Title: fmt, Methionyl-tRNA formyltransferase in Proteus mirabilis

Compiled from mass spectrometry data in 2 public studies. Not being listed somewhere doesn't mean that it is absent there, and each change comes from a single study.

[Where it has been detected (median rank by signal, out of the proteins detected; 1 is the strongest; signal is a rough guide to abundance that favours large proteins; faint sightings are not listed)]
- cultured cells | rank 440 of 1700 (1 study)
- biofilm (Proteus mirabilis with Escherichia coli) | rank 1200 of 5300 (1 study)
- biofilm (Proteus mirabilis with Escherichia coli with Enterococcus faecalis) | rank 1300 of 5700 (1 study)
- biofilm (Proteus mirabilis with Enterococcus faecalis) | rank 1300 of 5000 (1 study)